## nadE, NH(3)-dependent NAD(+) synthetase, Helicobacter pylori

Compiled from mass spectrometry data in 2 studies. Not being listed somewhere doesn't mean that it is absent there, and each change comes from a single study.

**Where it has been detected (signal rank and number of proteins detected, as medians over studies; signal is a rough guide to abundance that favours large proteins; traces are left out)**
cultured cells; #1600 of 2800 (1 study)

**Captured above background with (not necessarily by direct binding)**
Metro-P1 probe pull-down vs DMSO, in avidin pull-downs of probe-labelled Helicobacter pylori 26695 cells: quantified only in Metro-P1 (n=3)
Metro-P2 probe pull-down vs DMSO, in avidin pull-downs of probe-labelled Helicobacter pylori 26695 cells: quantified only in Metro-P2 (n=3)